Title: SCO1987 (Uncharacterized protein) in Streptomyces coelicolor

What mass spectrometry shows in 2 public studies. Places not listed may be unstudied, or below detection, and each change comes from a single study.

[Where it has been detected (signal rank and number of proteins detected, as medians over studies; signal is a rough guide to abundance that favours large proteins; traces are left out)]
- cultured cells	rank 960 of 1800 (1 study)

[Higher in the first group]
- strain 2H1I vs wild type — Streptomyces coelicolor colonies grown on SFM agar — quantified only in 2H1I (n=3)
- strain 9H1A vs wild type — Streptomyces coelicolor colonies grown on SFM agar — quantified only in 9H1A (n=3)